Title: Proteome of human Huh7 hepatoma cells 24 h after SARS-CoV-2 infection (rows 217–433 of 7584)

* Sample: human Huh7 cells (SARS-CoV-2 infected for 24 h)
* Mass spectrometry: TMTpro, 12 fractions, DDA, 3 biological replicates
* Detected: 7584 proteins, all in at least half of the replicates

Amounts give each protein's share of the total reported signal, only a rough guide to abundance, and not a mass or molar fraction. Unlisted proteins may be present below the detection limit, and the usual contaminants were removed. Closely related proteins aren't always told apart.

Gene name	Protein id	Protein name	Matched species	Abundance (ppm)
RPL19	P84098	Large ribosomal subunit protein eL19	Homo sapiens	850
HNRNPA0	Q13151	Heterogeneous nuclear ribonucleoprotein A0	Homo sapiens	850
KPNB1	Q14974	Importin subunit beta-1	Homo sapiens	850
MYDGF	Q969H8	Myeloid-derived growth factor	Homo sapiens	850
GPC3	P51654	Glypican-3	Homo sapiens	840
DHX30	Q7L2E3	ATP-dependent RNA helicase DHX30	Homo sapiens	840
CSE1L	P55060	Exportin-2	Homo sapiens	830
LONP1	P36776	Lon protease homolog, mitochondrial	Homo sapiens	830
ITGB1	P05556	Integrin beta-1	Homo sapiens	830
RPS17	P08708	Small ribosomal subunit protein eS17	Homo sapiens	830
ACADSB	P45954	Short/branched chain specific acyl-CoA dehydrogenase, mitochondrial	Homo sapiens	820
GSTP1	P09211	Glutathione S-transferase P	Homo sapiens	820
ABCD3	P28288	ATP-binding cassette sub-family D member 3	Homo sapiens	820
DHCR24	Q15392	Delta(24)-sterol reductase	Homo sapiens	810
SF3B3	Q15393	Splicing factor 3B subunit 3	Homo sapiens	810
LARS1	Q9P2J5	Leucine--tRNA ligase, cytoplasmic	Homo sapiens	800
UCHL1	P09936	Ubiquitin carboxyl-terminal hydrolase isozyme L1	Homo sapiens	800
LDHA	P00338	L-lactate dehydrogenase A chain	Homo sapiens	800
RPL21	P46778	Large ribosomal subunit protein eL21	Homo sapiens	800
IMPDH2	P12268	Inosine-5'-monophosphate dehydrogenase 2	Homo sapiens	800
LAP3	P28838	Cytosol aminopeptidase	Homo sapiens	800
VARS1	P26640	Valine--tRNA ligase	Homo sapiens	790
MAP4	P27816	Microtubule-associated protein 4	Homo sapiens	790
FH	P07954	Fumarate hydratase, mitochondrial	Homo sapiens	790
GTF2I	P78347	General transcription factor II-I	Homo sapiens	790
EEF1B2	P24534	Elongation factor 1-beta	Homo sapiens	790
PSAT1	Q9Y617	Phosphoserine aminotransferase	Homo sapiens	790
NUMA1	Q14980	Nuclear mitotic apparatus protein 1	Homo sapiens	790
GCN1	Q92616	Stalled ribosome sensor GCN1	Homo sapiens	790
VCL	P18206	Vinculin	Homo sapiens	790
SMC3	Q9UQE7	Structural maintenance of chromosomes protein 3	Homo sapiens	790
CALD1	Q05682	Caldesmon	Homo sapiens	780
NQO1	P15559	NAD(P)H dehydrogenase [quinone] 1	Homo sapiens	780
HMGCS1	Q01581	Hydroxymethylglutaryl-CoA synthase, cytoplasmic	Homo sapiens	780
CTTN	Q14247	Src substrate cortactin	Homo sapiens	780
SF3B2	Q13435	Splicing factor 3B subunit 2	Homo sapiens	780
SERPINH1	P50454	Serpin H1	Homo sapiens	780
EIF3B	P55884	Eukaryotic translation initiation factor 3 subunit B	Homo sapiens	770
ACAT1	P24752	Acetyl-CoA acetyltransferase, mitochondrial	Homo sapiens	770
ALDH2	P05091	Aldehyde dehydrogenase, mitochondrial	Homo sapiens	770
PGD	P52209	6-phosphogluconate dehydrogenase, decarboxylating	Homo sapiens	770
HSPH1	Q92598	Heat shock protein 105 kDa	Homo sapiens	770
ESYT1	Q9BSJ8	Extended synaptotagmin-1	Homo sapiens	760
CCAR2	Q8N163	Cell cycle and apoptosis regulator protein 2	Homo sapiens	760
PPA1	Q15181	Inorganic pyrophosphatase	Homo sapiens	760
UPF1	Q92900	Regulator of nonsense transcripts 1	Homo sapiens	760
CTSD	P07339	Cathepsin D	Homo sapiens	760
NUDC	Q9Y266	Nuclear migration protein nudC	Homo sapiens	760
PDCD6IP	Q8WUM4	Programmed cell death 6-interacting protein	Homo sapiens	760
RAB7A	P51149	Ras-related protein Rab-7a	Homo sapiens	760
CALM3	P0DP25	Calmodulin-3	Homo sapiens	760
RPLP2	P05387	Large ribosomal subunit protein P2	Homo sapiens	760
ILF2	Q12905	Interleukin enhancer-binding factor 2	Homo sapiens	750
PRDX2	P32119	Peroxiredoxin-2	Homo sapiens	750
SDHA	P31040	Succinate dehydrogenase [ubiquinone] flavoprotein subunit, mitochondrial	Homo sapiens	750
HSD17B11	Q8NBQ5	Estradiol 17-beta-dehydrogenase 11	Homo sapiens	750
PDCD11	Q14690	Protein RRP5 homolog	Homo sapiens	740
RPL24	P83731	Large ribosomal subunit protein eL24	Homo sapiens	740
YWHAE	P62258	14-3-3 protein epsilon	Homo sapiens	740
TKT	P29401	Transketolase	Homo sapiens	740
P4HA1	P13674	Prolyl 4-hydroxylase subunit alpha-1	Homo sapiens	740
SLC25A5	P05141	ADP/ATP translocase 2	Homo sapiens	730
MARS1	P56192	Methionine--tRNA ligase, cytoplasmic	Homo sapiens	730
PRPF19	Q9UMS4	Pre-mRNA-processing factor 19	Homo sapiens	730
HDGF	P51858	Hepatoma-derived growth factor	Homo sapiens	730
LMNB2	Q03252	Lamin-B2	Homo sapiens	720
ETFB	P38117	Electron transfer flavoprotein subunit beta	Homo sapiens	720
CYP51A1	Q16850	Lanosterol 14-alpha demethylase	Homo sapiens	720
MCM6	Q14566	DNA replication licensing factor MCM6	Homo sapiens	720
RPL13A	P40429	Large ribosomal subunit protein uL13	Homo sapiens	720
ATP5IF1	Q9UII2	ATPase inhibitor, mitochondrial	Homo sapiens	720
ERP29	P30040	Endoplasmic reticulum resident protein 29	Homo sapiens	720
BSG	P35613	Basigin	Homo sapiens	720
SF3A1	Q15459	Splicing factor 3A subunit 1	Homo sapiens	710
CFL1	P23528	Cofilin-1	Homo sapiens	710
DDOST	P39656	Dolichyl-diphosphooligosaccharide--protein glycosyltransferase 48 kDa subunit	Homo sapiens	710
HNRNPH1	P31943	Heterogeneous nuclear ribonucleoprotein H	Homo sapiens	700
ZMPSTE24	O75844	CAAX prenyl protease 1 homolog	Homo sapiens	700
DDX17	Q92841	Probable ATP-dependent RNA helicase DDX17	Homo sapiens	700
MDH1	P40925	Malate dehydrogenase, cytoplasmic	Homo sapiens	700
EPB41L2	O43491	Band 4.1-like protein 2	Homo sapiens	700
RPL8	P62917	Large ribosomal subunit protein uL2	Homo sapiens	700
SYNCRIP	O60506	Heterogeneous nuclear ribonucleoprotein Q	Homo sapiens	700
PPA2	Q9H2U2	Inorganic pyrophosphatase 2, mitochondrial	Homo sapiens	700
PRMT1	Q99873	Protein arginine N-methyltransferase 1	Homo sapiens	690
ACTN1	P12814	Alpha-actinin-1	Homo sapiens	690
GLUD1	P00367	Glutamate dehydrogenase 1, mitochondrial	Homo sapiens	690
CSDE1	O75534	Cold shock domain-containing protein E1	Homo sapiens	690
ATP1B1	P05026	Sodium/potassium-transporting ATPase subunit beta-1	Homo sapiens	690
RAN	P62826	GTP-binding nuclear protein Ran	Homo sapiens	690
DARS1	P14868	Aspartate--tRNA ligase, cytoplasmic	Homo sapiens	680
IARS2	Q9NSE4	Isoleucine--tRNA ligase, mitochondrial	Homo sapiens	680
ECH1	Q13011	Delta(3,5)-Delta(2,4)-dienoyl-CoA isomerase, mitochondrial	Homo sapiens	680
MARCKS	P29966	Myristoylated alanine-rich C-kinase substrate	Homo sapiens	680
MCM7	P33993	DNA replication licensing factor MCM7	Homo sapiens	680
COPB1	P53618	Coatomer subunit beta	Homo sapiens	680
SERBP1	Q8NC51	SERPINE1 mRNA-binding protein 1	Homo sapiens	680
NOP2	P46087	28S rRNA (cytosine(4447)-C(5))-methyltransferase	Homo sapiens	680
CBX5	P45973	Chromobox protein homolog 5	Homo sapiens	680
BCLAF1	Q9NYF8	Bcl-2-associated transcription factor 1	Homo sapiens	680
SLC25A13	Q9UJS0	Electrogenic aspartate/glutamate antiporter SLC25A13, mitochondrial	Homo sapiens	670
RPL34	P49207	Large ribosomal subunit protein eL34	Homo sapiens	670
UBA1	P22314	Ubiquitin-like modifier-activating enzyme 1	Homo sapiens	670
RPL28	P46779	Large ribosomal subunit protein eL28	Homo sapiens	670
DDX18	Q9NVP1	ATP-dependent RNA helicase DDX18	Homo sapiens	670
PSMA3	P25788	Proteasome subunit alpha type-3	Homo sapiens	670
PAICS	P22234	Bifunctional phosphoribosylaminoimidazole carboxylase/phosphoribosylaminoimidazole succinocarboxamide synthetase	Homo sapiens	670
ALDH7A1	P49419	Alpha-aminoadipic semialdehyde dehydrogenase	Homo sapiens	670
VAPA	Q9P0L0	Vesicle-associated membrane protein-associated protein A	Homo sapiens	660
RPL35A	P18077	Large ribosomal subunit protein eL33	Homo sapiens	660
EIF3C	Q99613	Eukaryotic translation initiation factor 3 subunit C	Homo sapiens	660
PSMD1	Q99460	26S proteasome non-ATPase regulatory subunit 1	Homo sapiens	660
NUP93	Q8N1F7	Nuclear pore complex protein Nup93	Homo sapiens	660
RUVBL2	Q9Y230	RuvB-like 2	Homo sapiens	660
RPL15	P61313	Large ribosomal subunit protein eL15	Homo sapiens	660
SSB	P05455	Lupus La protein	Homo sapiens	650
FKBP4	Q02790	Peptidyl-prolyl cis-trans isomerase FKBP4	Homo sapiens	650
KHSRP	Q92945	Far upstream element-binding protein 2	Homo sapiens	650
GDI2	P50395	Rab GDP dissociation inhibitor beta	Homo sapiens	640
LBR	Q14739	Delta(14)-sterol reductase LBR	Homo sapiens	640
MCM5	P33992	DNA replication licensing factor MCM5	Homo sapiens	640
PCNA	P12004	Proliferating cell nuclear antigen	Homo sapiens	640
NUP205	Q92621	Nuclear pore complex protein Nup205	Homo sapiens	640
UGDH	O60701	UDP-glucose 6-dehydrogenase	Homo sapiens	630
VIL1	P09327	Villin-1	Homo sapiens	620
TMED9	Q9BVK6	Transmembrane emp24 domain-containing protein 9	Homo sapiens	610
MAPK4	P31152	Mitogen-activated protein kinase 4	Homo sapiens	610
RANGAP1	P46060	Ran GTPase-activating protein 1	Homo sapiens	610
SNRPD2	P62316	Small nuclear ribonucleoprotein Sm D2	Homo sapiens	610
RPL10	P27635	Large ribosomal subunit protein uL16	Homo sapiens	610
CAP1	Q01518	Adenylyl cyclase-associated protein 1	Homo sapiens	600
FBL	P22087	rRNA 2'-O-methyltransferase fibrillarin	Homo sapiens	600
COPB2	P35606	Coatomer subunit beta'	Homo sapiens	600
DLAT	P10515	Dihydrolipoyllysine-residue acetyltransferase component of pyruvate dehydrogenase complex, mitochondrial	Homo sapiens	600
PRDX4	Q13162	Peroxiredoxin-4	Homo sapiens	600
CPD	O75976	Carboxypeptidase D	Homo sapiens	600
PSMD11	O00231	26S proteasome non-ATPase regulatory subunit 11	Homo sapiens	600
UQCRC1	P31930	Cytochrome b-c1 complex subunit 1, mitochondrial	Homo sapiens	600
RPL23	P62829	Large ribosomal subunit protein uL14	Homo sapiens	590
AIMP1	Q12904	Aminoacyl tRNA synthase complex-interacting multifunctional protein 1	Homo sapiens	590
ATIC	P31939	Bifunctional purine biosynthesis protein ATIC	Homo sapiens	590
MCM3	P25205	DNA replication licensing factor MCM3	Homo sapiens	590
ANXA5	P08758	Annexin A5	Homo sapiens	590
AK4	P27144	Adenylate kinase 4, mitochondrial	Homo sapiens	580
STT3B	Q8TCJ2	Dolichyl-diphosphooligosaccharide--protein glycosyltransferase subunit STT3B	Homo sapiens	580
RPS6	P62753	Small ribosomal subunit protein eS6	Homo sapiens	580
ACO2	Q99798	Aconitate hydratase, mitochondrial	Homo sapiens	580
PDHA1	P08559	Pyruvate dehydrogenase E1 component subunit alpha, somatic form, mitochondrial	Homo sapiens	580
GLDC	P23378	Glycine dehydrogenase (decarboxylating), mitochondrial	Homo sapiens	580
DBN1	Q16643	Drebrin	Homo sapiens	570
TALDO1	P37837	Transaldolase	Homo sapiens	570
EBNA1BP2	Q99848	Probable rRNA-processing protein EBP2	Homo sapiens	570
RPL9	P32969	Large ribosomal subunit protein uL6	Homo sapiens	570
MESD	Q14696	LRP chaperone MESD	Homo sapiens	570
AGPS	O00116	Alkyldihydroxyacetonephosphate synthase, peroxisomal	Homo sapiens	570
HADHB	P55084	Trifunctional enzyme subunit beta, mitochondrial	Homo sapiens	570
IQGAP1	P46940	Ras GTPase-activating-like protein IQGAP1	Homo sapiens	560
MCM2	P49736	DNA replication licensing factor MCM2	Homo sapiens	560
PHB1	P35232	Prohibitin 1	Homo sapiens	560
NAT10	Q9H0A0	RNA cytidine acetyltransferase	Homo sapiens	560
SLC3A2	P08195	Amino acid transporter heavy chain SLC3A2	Homo sapiens	550
TFAM	Q00059	Transcription factor A, mitochondrial	Homo sapiens	550
TECR	Q9NZ01	Very-long-chain enoyl-CoA reductase	Homo sapiens	550
PRPF6	O94906	Pre-mRNA-processing factor 6	Homo sapiens	550
ATP5PD	O75947	ATP synthase peripheral stalk subunit d, mitochondrial	Homo sapiens	550
CAT	P04040	Catalase	Homo sapiens	550
GFM1	Q96RP9	Elongation factor G, mitochondrial	Homo sapiens	550
EIF4B	P23588	Eukaryotic translation initiation factor 4B	Homo sapiens	550
RPS4X	P62701	Small ribosomal subunit protein eS4, X isoform	Homo sapiens	550
AIFM1	O95831	Apoptosis-inducing factor 1, mitochondrial	Homo sapiens	550
CPT2	P23786	Carnitine O-palmitoyltransferase 2, mitochondrial	Homo sapiens	550
RPS6KA3	P51812	Ribosomal protein S6 kinase alpha-3	Homo sapiens	550
HSPB1	P04792	Heat shock protein beta-1	Homo sapiens	540
EIF3D	O15371	Eukaryotic translation initiation factor 3 subunit D	Homo sapiens	540
LMO7	Q8WWI1	LIM domain only protein 7	Homo sapiens	540
CORO1C	Q9ULV4	Coronin-1C	Homo sapiens	540
USP14	P54578	Ubiquitin carboxyl-terminal hydrolase 14	Homo sapiens	540
GARS1	P41250	Glycine--tRNA ligase	Homo sapiens	540
RPL11	P62913	Large ribosomal subunit protein uL5	Homo sapiens	540
COX4I1	P13073	Cytochrome c oxidase subunit 4 isoform 1, mitochondrial	Homo sapiens	540
CDC5L	Q99459	Cell division cycle 5-like protein	Homo sapiens	540
PARK7	Q99497	Parkinson disease protein 7	Homo sapiens	530
ACIN1	Q9UKV3	Apoptotic chromatin condensation inducer in the nucleus	Homo sapiens	530
HADH	Q16836	Hydroxyacyl-coenzyme A dehydrogenase, mitochondrial	Homo sapiens	530
TOP2B	Q02880	DNA topoisomerase 2-beta	Homo sapiens	530
UQCRC2	P22695	Cytochrome b-c1 complex subunit 2, mitochondrial	Homo sapiens	530
AFG3L2	Q9Y4W6	Mitochondrial inner membrane m-AAA protease component AFG3L2	Homo sapiens	530
RPL17	P18621	Large ribosomal subunit protein uL22	Homo sapiens	530
LASP1	Q14847	LIM and SH3 domain protein 1	Homo sapiens	530
BZW1	Q7L1Q6	eIF5-mimic protein 2	Homo sapiens	520
PLIN2	Q99541	Perilipin-2	Homo sapiens	520
PRDX6	P30041	Peroxiredoxin-6	Homo sapiens	520
G3BP1	Q13283	Ras GTPase-activating protein-binding protein 1	Homo sapiens	520
YARS1	P54577	Tyrosine--tRNA ligase, cytoplasmic	Homo sapiens	520
SRRT	Q9BXP5	Serrate RNA effector molecule homolog	Homo sapiens	520
RPL35	P42766	Large ribosomal subunit protein uL29	Homo sapiens	510
RRP12	Q5JTH9	RRP12-like protein	Homo sapiens	510
SAFB	Q15424	Scaffold attachment factor B1	Homo sapiens	510
RPS10	P46783	Small ribosomal subunit protein eS10	Homo sapiens	510
CTNNA1	P35221	Catenin alpha-1	Homo sapiens	510
GLG1	Q92896	Golgi apparatus protein 1	Homo sapiens	510
RPL13	P26373	Large ribosomal subunit protein eL13	Homo sapiens	510
RPL37	P61927	Large ribosomal subunit protein eL37	Homo sapiens	510
SRSF6	Q13247	Serine/arginine-rich splicing factor 6	Homo sapiens	510
RPS20	P60866	Small ribosomal subunit protein uS10	Homo sapiens	510
RPL14	P50914	Large ribosomal subunit protein eL14	Homo sapiens	510
GRPEL1	Q9HAV7	GrpE protein homolog 1, mitochondrial	Homo sapiens	510
PSMC2	P35998	26S proteasome regulatory subunit 7	Homo sapiens	510
EIF3L	Q9Y262	Eukaryotic translation initiation factor 3 subunit L	Homo sapiens	500
TPT1	P13693	Translationally-controlled tumor protein	Homo sapiens	500
HNRNPUL2	Q1KMD3	Heterogeneous nuclear ribonucleoprotein U-like protein 2	Homo sapiens	500
ELAVL1	Q15717	ELAV-like protein 1	Homo sapiens	500
N	P0DTC9	Nucleoprotein	Severe acute respiratory syndrome coronavirus 2	500
IPO5	O00410	Importin-5	Homo sapiens	500
CCDC47	Q96A33	PAT complex subunit CCDC47	Homo sapiens	500
SLC25A1	P53007	Tricarboxylate transport protein, mitochondrial	Homo sapiens	500
PLS3	P13797	Plastin-3	Homo sapiens	500